# UDP-glucose glycoprotein glucosyltransferase 1 (UGGT1) in Canis lupus

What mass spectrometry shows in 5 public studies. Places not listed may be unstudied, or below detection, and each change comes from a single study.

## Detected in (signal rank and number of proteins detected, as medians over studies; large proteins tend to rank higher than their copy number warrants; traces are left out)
• endothelial colony-forming cells	#780 of 7200 (1 study)
• mammary tumor	#950 of 2000 (1 study)
• MDCK cells (Canis lupus familiaris with Influenza A virus)	#810 of 1300 (1 study)

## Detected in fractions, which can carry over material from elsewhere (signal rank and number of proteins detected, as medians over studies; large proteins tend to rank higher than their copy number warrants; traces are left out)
• cecum, mucus	#750 of 2700 (1 study)
• proximal colon, mucus	#820 of 3200 (1 study)
• distal colon, mucus	#860 of 3600 (1 study)
• ileum, mucus	#820 of 3100 (1 study)
• duodenum, mucus	#900 of 3300 (1 study)
• jejunum, mucus	#930 of 3500 (1 study)

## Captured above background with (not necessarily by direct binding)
• claudin 11 pull-down vs GFP alone — anti-GFP pull-downs from MDCK-C7 cells expressing tagged human claudins or GFP — 5.5x (n=4)
• claudin 12 pull-down vs GFP alone — anti-GFP pull-downs from MDCK-C7 cells expressing tagged human claudins or GFP — 2.3x (n=4)
• claudin 18.1 pull-down vs GFP alone — anti-GFP pull-downs from MDCK-C7 cells expressing tagged human claudins or GFP — 2.4x (n=4)
• claudin 5 pull-down vs GFP alone — anti-GFP pull-downs from MDCK-C7 cells expressing tagged human claudins or GFP — 3.3x (n=4)
• claudin 9 pull-down vs GFP alone — anti-GFP pull-downs from MDCK-C7 cells expressing tagged human claudins or GFP — 2x (n=4)